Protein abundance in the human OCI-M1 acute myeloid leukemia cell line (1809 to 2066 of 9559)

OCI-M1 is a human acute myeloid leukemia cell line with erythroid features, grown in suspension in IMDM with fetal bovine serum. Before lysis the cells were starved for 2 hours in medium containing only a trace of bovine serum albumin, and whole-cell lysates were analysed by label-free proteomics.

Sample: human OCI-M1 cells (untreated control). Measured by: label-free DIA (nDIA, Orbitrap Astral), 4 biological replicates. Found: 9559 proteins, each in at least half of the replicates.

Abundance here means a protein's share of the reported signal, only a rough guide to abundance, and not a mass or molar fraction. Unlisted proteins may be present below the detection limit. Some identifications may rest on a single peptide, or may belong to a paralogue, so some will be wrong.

Rank	Gene	Accession	Description	Share (ppm)
1809	DPP9	Q86TI2	Dipeptidyl peptidase 9	93
1810	LXN	Q9BS40	Latexin	93
1811	MICOS13	Q5XKP0	MICOS complex subunit MIC13	93
1812	F11R	Q9Y624	Junctional adhesion molecule A	93
1813	UTP4	Q969X6	U3 small nucleolar RNA-associated protein 4 homolog	93
1814	RFC3	P40938	Replication factor C subunit 3	93
1815	SEC23B	Q15437	Protein transport protein Sec23B	93
1816	NMT2	O60551	Glycylpeptide N-tetradecanoyltransferase 2	93
1817	WDR18	Q9BV38	WD repeat-containing protein 18	93
1818	KLC2	Q9H0B6	Kinesin light chain 2	93
1819	PTPRC	P08575	Receptor-type tyrosine-protein phosphatase C	93
1820	PRKACA	P17612	cAMP-dependent protein kinase catalytic subunit alpha	93
1821	NUP50	Q9UKX7	Nuclear pore complex protein Nup50	92
1822	PTRH2	Q9Y3E5	Peptidyl-tRNA hydrolase 2, mitochondrial	92
1823	EED	O75530	Polycomb protein EED	92
1824	ARMT1	Q9H993	Damage-control phosphatase ARMT1	92
1825	HYPK	Q9NX55	Huntingtin-interacting protein K	92
1826	ALDH7A1	P49419	Alpha-aminoadipic semialdehyde dehydrogenase	92
1827	TUBG1	P23258	Tubulin gamma-1 chain	92
1828	PFDN4	Q9NQP4	Prefoldin subunit 4	92
1829	RAB1A	P62820	Ras-related protein Rab-1A	92
1830	MRPL22	Q9NWU5	Large ribosomal subunit protein uL22m	92
1831	NOSIP	Q9Y314	Nitric oxide synthase-interacting protein	92
1832	TBL2	Q9Y4P3	Transducin beta-like protein 2	92
1833	MDN1	Q9NU22	Midasin	92
1834	GPX1	P07203	Glutathione peroxidase 1	92
1835	UBE2O	Q9C0C9	(E3-independent) E2 ubiquitin-conjugating enzyme	91
1836	MRPL21	Q7Z2W9	Large ribosomal subunit protein bL21m	91
1837	RALA	P11233	Ras-related protein Ral-A	91
1838	NT5C2	P49902	Cytosolic purine 5'-nucleotidase	91
1839	ANXA4	P09525	Annexin A4	91
1840	RPE	Q96AT9	Ribulose-phosphate 3-epimerase	91
1841	OXCT1	P55809	Succinyl-CoA:3-ketoacid coenzyme A transferase 1, mitochondrial	91
1842	POLR2B	P30876	DNA-directed RNA polymerase II subunit RPB2	91
1843	NUP37	Q8NFH4	Nucleoporin Nup37	91
1844	POLR1D	P0DPB6	DNA-directed RNA polymerases I and III subunit RPAC2	91
1845	PTGES2	Q9H7Z7	Prostaglandin E synthase 2	91
1846	TNPO3	Q9Y5L0	Transportin-3	91
1847	PPP1R12A	O14974	Protein phosphatase 1 regulatory subunit 12A	91
1848	CTSB	P07858	Cathepsin B	91
1849	IDH3A	P50213	Isocitrate dehydrogenase [NAD] subunit alpha, mitochondrial	91
1850	GCLC	P48506	Glutamate--cysteine ligase catalytic subunit	90
1851	PON2	Q15165	Serum paraoxonase/arylesterase 2	90
1852	LARP4B	Q92615	La-related protein 4B	90
1853	MRPL23	Q16540	Large ribosomal subunit protein uL23m	90
1854	AAAS	Q9NRG9	Aladin	90
1855	GNL2	Q13823	Nucleolar GTP-binding protein 2	90
1856	TRIM21	P19474	E3 ubiquitin-protein ligase TRIM21	90
1857	ERGIC1	Q969X5	Endoplasmic reticulum-Golgi intermediate compartment protein 1	90
1858	ABCC4	O15439	ATP-binding cassette sub-family C member 4	90
1859	CA8	P35219	Carbonic anhydrase-related protein	90
1860	SMNDC1	O75940	Survival of motor neuron-related-splicing factor 30	90
1861	NOB1	Q9ULX3	RNA-binding protein NOB1	90
1862	GPS1	Q13098	COP9 signalosome complex subunit 1	90
1863	SF3B4	Q15427	Splicing factor 3B subunit 4	90
1864	GNAS	Q5JWF2	Guanine nucleotide-binding protein G(s) subunit alpha isoforms XLas	90
1865	TIPRL	O75663	TIP41-like protein	90
1866	CEBPZ	Q03701	CCAAT/enhancer-binding protein zeta	90
1867	TUBB3	Q13509	Tubulin beta-3 chain	90
1868	PRKAG1	P54619	5'-AMP-activated protein kinase subunit gamma-1	90
1869	IMP4	Q96G21	U3 small nucleolar ribonucleoprotein protein IMP4	89
1870	HLA-H	P01893	Putative HLA class I histocompatibility antigen, alpha chain H	89
1871	MCCC2	Q9HCC0	Methylcrotonoyl-CoA carboxylase beta chain, mitochondrial	89
1872	NUDT4B	A0A024RBG1	Diphosphoinositol polyphosphate phosphohydrolase NUDT4B	89
1873	CSNK2B	P67870	Casein kinase II subunit beta	89
1874	KIF11	P52732	Kinesin-like protein KIF11	89
1875	IVD	P26440	Isovaleryl-CoA dehydrogenase, mitochondrial	89
1876	TRIR	Q9BQ61	Telomerase RNA component interacting RNase	89
1877	RAC2	P15153	Ras-related C3 botulinum toxin substrate 2	89
1878	PPP4R1	Q8TF05	Serine/threonine-protein phosphatase 4 regulatory subunit 1	89
1879	USP48	Q86UV5	Ubiquitin carboxyl-terminal hydrolase 48	89
1880	HLA-DRA	P01903	HLA class II histocompatibility antigen, DR alpha chain	89
1881	FDFT1	P37268	Squalene synthase	89
1882	PPP6C	O00743	Serine/threonine-protein phosphatase 6 catalytic subunit	88
1883	RAB5B	P61020	Ras-related protein Rab-5B	88
1884	ATG3	Q9NT62	Ubiquitin-like-conjugating enzyme ATG3	88
1885	DHFR	P00374	Dihydrofolate reductase	88
1886	NDUFAF2	Q8N183	NADH dehydrogenase [ubiquinone] 1 alpha subcomplex assembly factor 2	88
1887	UNC45A	Q9H3U1	Protein unc-45 homolog A	88
1888	CPSF7	Q8N684	Cleavage and polyadenylation specificity factor subunit 7	88
1889	NSA2	O95478	Ribosome biogenesis protein NSA2 homolog	88
1890	ASCC2	Q9H1I8	Activating signal cointegrator 1 complex subunit 2	88
1891	NELFB	Q8WX92	Negative elongation factor B	88
1892	AK4	P27144	Adenylate kinase 4, mitochondrial	88
1893	QPRT	Q15274	Nicotinate-nucleotide pyrophosphorylase [carboxylating]	88
1894	TRAPPC4	Q9Y296	Trafficking protein particle complex subunit 4	88
1895	CCDC124	Q96CT7	Coiled-coil domain-containing protein 124	88
1896	DCTN1	Q14203	Dynactin subunit 1	88
1897	TRNT1	Q96Q11	CCA tRNA nucleotidyltransferase 1, mitochondrial	88
1898	RALB	P11234	Ras-related protein Ral-B	88
1899	ARHGEF1	Q92888	Rho guanine nucleotide exchange factor 1	88
1900	PDS5A	Q29RF7	Sister chromatid cohesion protein PDS5 homolog A	88
1901	SH3GL2	Q99962	Endophilin-A1	88
1902	SAMM50	Q9Y512	Sorting and assembly machinery component 50 homolog	88
1903	NFS1	Q9Y697	Cysteine desulfurase	88
1904	WIPF1	O43516	WAS/WASL-interacting protein family member 1	87
1905	ATP6V1H	Q9UI12	V-type proton ATPase subunit H	87
1906	ENOPH1	Q9UHY7	Enolase-phosphatase E1	87
1907	NUDCD2	Q8WVJ2	NudC domain-containing protein 2	87
1908	AP3D1	O14617	AP-3 complex subunit delta-1	87
1909	EMC7	Q9NPA0	Endoplasmic reticulum membrane protein complex subunit 7	87
1910	NCAPD2	Q15021	Condensin complex subunit 1	87
1911	RAB13	P51153	Ras-related protein Rab-13	87
1912	MMAB	Q96EY8	Corrinoid adenosyltransferase MMAB	87
1913	SUPT5H	O00267	Transcription elongation factor SPT5	87
1914	OGDH	Q02218	2-oxoglutarate dehydrogenase complex component E1	87
1915	PPM1F	P49593	Protein phosphatase 1F	87
1916	RPS6KA3	P51812	Ribosomal protein S6 kinase alpha-3	87
1917	CHCHD2	Q9Y6H1	Coiled-coil-helix-coiled-coil-helix domain-containing protein 2	87
1918	LSM14A	Q8ND56	Protein LSM14 homolog A	87
1919	COPS7B	Q9H9Q2	COP9 signalosome complex subunit 7b	87
1920	ARL6IP5	O75915	PRA1 family protein 3	87
1921	NDUFA6	P56556	NADH dehydrogenase [ubiquinone] 1 alpha subcomplex subunit 6	87
1922	MRPL39	Q9NYK5	Large ribosomal subunit protein mL39	87
1923	PPP1CB	P62140	Serine/threonine-protein phosphatase PP1-beta catalytic subunit	87
1924	ERLIN1	O75477	Erlin-1	87
1925	TBCD	Q9BTW9	Tubulin-specific chaperone D	87
1926	BAG3	O95817	BAG family molecular chaperone regulator 3	87
1927	PGM2	Q96G03	Phosphopentomutase	86
1928	GNB1	P62873	Guanine nucleotide-binding protein G(I)/G(S)/G(T) subunit beta-1	86
1929	EHD2	Q9NZN4	EH domain-containing protein 2	86
1930	SEC24D	O94855	Protein transport protein Sec24D	86
1931	H3C15	Q71DI3	Histone H3.2	86
1932	WDR5	P61964	WD repeat-containing protein 5	86
1933	MRPL48	Q96GC5	Large ribosomal subunit protein mL48	86
1934	DIABLO	Q9NR28	Diablo IAP-binding mitochondrial protein	86
1935	TBRG4	Q969Z0	FAST kinase domain-containing protein 4	86
1936	MRPS16	Q9Y3D3	Small ribosomal subunit protein bS16m	86
1937	RAB8B	Q92930	Ras-related protein Rab-8B	86
1938	PSIP1	O75475	PC4 and SFRS1-interacting protein	86
1939	ATP6AP2	O75787	Renin receptor	86
1940	SLC2A14	Q8TDB8	Solute carrier family 2, facilitated glucose transporter member 14	86
1941	ECPAS	Q5VYK3	Proteasome adapter and scaffold protein ECM29	86
1942	CTPS2	Q9NRF8	CTP synthase 2	86
1943	POLD2	P49005	DNA polymerase delta subunit 2	86
1944	NRAS	P01111	GTPase NRas	86
1945	PUS1	Q9Y606	Pseudouridylate synthase 1 homolog	86
1946	EPS15	P42566	Epidermal growth factor receptor substrate 15	86
1947	PPAN	Q9NQ55	Suppressor of SWI4 1 homolog	86
1948	TEX10	Q9NXF1	Testis-expressed protein 10	86
1949	TM9SF4	Q92544	Transmembrane 9 superfamily member 4	86
1950	GCA	P28676	Grancalcin	86
1951	RBM28	Q9NW13	RNA-binding protein 28	85
1952	NDUFS7	O75251	NADH dehydrogenase [ubiquinone] iron-sulfur protein 7, mitochondrial	85
1953	DNAJC11	Q9NVH1	DnaJ homolog subfamily C member 11	85
1954	DHFR2	Q86XF0	Dihydrofolate reductase 2, mitochondrial	85
1955	MOV10	Q9HCE1	Helicase MOV-10	85
1956	THOC3	Q96J01	THO complex subunit 3	85
1957	DCAF13	Q9NV06	DDB1- and CUL4-associated factor 13	85
1958	PLAA	Q9Y263	Phospholipase A-2-activating protein	85
1959	CORO1A	P31146	Coronin-1A	85
1960	DYNC1I2	Q13409	Cytoplasmic dynein 1 intermediate chain 2	85
1961	TMA7B	A0A024R1R8	Translation machinery-associated protein 7B	85
1962	RMDN1	Q96DB5	Regulator of microtubule dynamics protein 1	85
1963	CD36	P16671	Platelet glycoprotein 4	85
1964	PHF5A	Q7RTV0	PHD finger-like domain-containing protein 5A	85
1965	ACAD9	Q9H845	Complex I assembly factor ACAD9, mitochondrial	84
1966	MCMBP	Q9BTE3	Mini-chromosome maintenance complex-binding protein	84
1967	POLA1	P09884	DNA polymerase alpha catalytic subunit	84
1968	CUL4B	Q13620	Cullin-4B	84
1969	PSAP	P07602	Prosaposin	84
1970	UTP18	Q9Y5J1	U3 small nucleolar RNA-associated protein 18 homolog	84
1971	SLC25A10	Q9UBX3	Mitochondrial dicarboxylate carrier	84
1972	TCERG1	O14776	Transcription elongation regulator 1	84
1973	TOMM6	Q96B49	Mitochondrial import receptor subunit TOM6 homolog	84
1974	ATP6V0A1	Q93050	V-type proton ATPase 116 kDa subunit a 1	84
1975	SQOR	Q9Y6N5	Sulfide:quinone oxidoreductase, mitochondrial	84
1976	HTATIP2	Q9BUP3	Protein HTATIP2	84
1977	FXN	Q16595	Frataxin, mitochondrial	84
1978	LYRM7	Q5U5X0	Complex III assembly factor LYRM7	84
1979	AQR	O60306	RNA helicase aquarius	84
1980	RRP9	O43818	U3 small nucleolar RNA-interacting protein 2	84
1981	ANK1	P16157	Ankyrin-1	84
1982	MRM3	Q9HC36	rRNA methyltransferase 3, mitochondrial	84
1983	STK26	Q9P289	Serine/threonine-protein kinase 26	84
1984	EMC2	Q15006	ER membrane protein complex subunit 2	83
1985	DDI2	Q5TDH0	Protein DDI1 homolog 2	83
1986	WDR82	Q6UXN9	WD repeat-containing protein 82	83
1987	GBF1	Q92538	Golgi-specific brefeldin A-resistance guanine nucleotide exchange factor 1	83
1988	PDXDC1	Q6P996	Pyridoxal-dependent decarboxylase domain-containing protein 1	83
1989	EIF2B4	Q9UI10	Translation initiation factor eIF2B subunit delta	83
1990	EPHX1	P07099	Epoxide hydrolase 1	83
1991	NIPSNAP2	O75323	Protein NipSnap homolog 2	83
1992	ACBD3	Q9H3P7	Golgi resident protein GCP60	83
1993	MYCBP	Q99417	c-Myc-binding protein	83
1994	CDC27	P30260	Cell division cycle protein 27 homolog	83
1995	RPRD1B	Q9NQG5	Regulation of nuclear pre-mRNA domain-containing protein 1B	83
1996	KPNA6	O60684	Importin subunit alpha-7	82
1997	CYB5A	P00167	Cytochrome b5	82
1998	RAB3GAP2	Q9H2M9	Rab3 GTPase-activating protein non-catalytic subunit	82
1999	DHX30	Q7L2E3	ATP-dependent RNA helicase DHX30	82
2000	KIF2C	Q99661	Kinesin-like protein KIF2C	82
2001	POLR2A	P24928	DNA-directed RNA polymerase II subunit RPB1	82
2002	ARFGAP2	Q8N6H7	ADP-ribosylation factor GTPase-activating protein 2	82
2003	AP1S2	P56377	AP-1 complex subunit sigma-2	82
2004	ADISSP	Q9GZN8	Adipose-secreted signaling protein	82
2005	STK25	O00506	Serine/threonine-protein kinase 25	82
2006	MTPAP	Q9NVV4	Poly(A) RNA polymerase, mitochondrial	82
2007	GADD45GIP1	Q8TAE8	Large ribosomal subunit protein mL64	82
2008	MRE11	P49959	Double-strand break repair protein MRE11	82
2009	NHERF1	O14745	Na(+)/H(+) exchange regulatory cofactor NHE-RF1	82
2010	AAMP	Q13685	Angio-associated migratory cell protein	82
2011	SEH1L	Q96EE3	Nucleoporin SEH1	82
2012	SNX9	Q9Y5X1	Sorting nexin-9	82
2013	MRPS25	P82663	Small ribosomal subunit protein mS25	82
2014	HSDL2	Q6YN16	Hydroxysteroid dehydrogenase-like protein 2	81
2015	UAP1L1	Q3KQV9	UDP-N-acetylhexosamine pyrophosphorylase-like protein 1	81
2016	CUL2	Q13617	Cullin-2	81
2017	OSTF1	Q92882	Osteoclast-stimulating factor 1	81
2018	FN3K	Q9H479	Fructosamine-3-kinase	81
2019	APOO	Q9BUR5	MICOS complex subunit MIC26	81
2020	TMA16	Q96EY4	Translation machinery-associated protein 16	81
2021	OTUD6B	Q8N6M0	Deubiquitinase OTUD6B	81
2022	CMC1	Q7Z7K0	COX assembly mitochondrial protein homolog	81
2023	PRRC2A	P48634	Protein PRRC2A	81
2024	ESYT2	A0FGR8	Extended synaptotagmin-2	81
2025	MAPRE2	Q15555	Microtubule-associated protein RP/EB family member 2	81
2026	MRPS31	Q92665	Small ribosomal subunit protein mS31	81
2027	PMM2	O15305	Phosphomannomutase 2	81
2028	SRA1	Q9HD15	Steroid receptor RNA activator 1	81
2029	EXOSC6	Q5RKV6	Exosome complex component MTR3	81
2030	NUDT3	O95989	Diphosphoinositol polyphosphate phosphohydrolase 1	81
2031	TTC4	O95801	Tetratricopeptide repeat protein 4	81
2032	EML4	Q9HC35	Echinoderm microtubule-associated protein-like 4	81
2033	RTCA	O00442	RNA 3'-terminal phosphate cyclase	81
2034	PPP1R9A	Q9ULJ8	Neurabin-1	81
2035	SH3PXD2B	A1X283	SH3 and PX domain-containing protein 2B	80
2036	IFIT5	Q13325	Interferon-induced protein with tetratricopeptide repeats 5	80
2037	VAMP7	P51809	Vesicle-associated membrane protein 7	80
2038	EPS15L1	Q9UBC2	Epidermal growth factor receptor substrate 15-like 1	80
2039	UBXN1	Q04323	UBX domain-containing protein 1	80
2040	BCS1L	Q9Y276	Mitochondrial chaperone BCS1	80
2041	APOBEC3B	Q9UH17	DNA dC->dU-editing enzyme APOBEC-3B	80
2042	LIN28B	Q6ZN17	Protein lin-28 homolog B	80
2043	ANAPC7	Q9UJX3	Anaphase-promoting complex subunit 7	80
2044	AP1M1	Q9BXS5	AP-1 complex subunit mu-1	80
2045	LNPEP	Q9UIQ6	Leucyl-cystinyl aminopeptidase	80
2046	STUB1	Q9UNE7	E3 ubiquitin-protein ligase CHIP	80
2047	GEMIN5	Q8TEQ6	Gem-associated protein 5	80
2048	CTBP1	Q13363	C-terminal-binding protein 1	80
2049	RBM19	Q9Y4C8	Probable RNA-binding protein 19	79
2050	MMS19	Q96T76	MMS19 nucleotide excision repair protein homolog	79
2051	MTOR	P42345	Serine/threonine-protein kinase mTOR	79
2052	PTCD3	Q96EY7	Small ribosomal subunit protein mS39	79
2053	HDDC2	Q7Z4H3	5'-deoxynucleotidase HDDC2	79
2054	NCBP2	P52298	Nuclear cap-binding protein subunit 2	79
2055	CNPY2	Q9Y2B0	Protein canopy homolog 2	79
2056	FAM120A	Q9NZB2	Constitutive coactivator of PPAR-gamma-like protein 1	79
2057	KRT8	P05787	Keratin, type II cytoskeletal 8	79
2058	MRPL47	Q9HD33	Large ribosomal subunit protein uL29m	79
2059	ARHGAP15	Q53QZ3	Rho GTPase-activating protein 15	79
2060	NUBP2	Q9Y5Y2	Cytosolic Fe-S cluster assembly factor NUBP2	79
2061	CLASP1	Q7Z460	CLIP-associating protein 1	79
2062	CPSF2	Q9P2I0	Cleavage and polyadenylation specificity factor subunit 2	79
2063	OPA1	O60313	Dynamin-like GTPase OPA1, mitochondrial	79
2064	OSTC	Q9NRP0	Oligosaccharyltransferase complex subunit OSTC	79
2065	NCLN	Q969V3	BOS complex subunit NCLN	79
2066	DDRGK1	Q96HY6	DDRGK domain-containing protein 1	79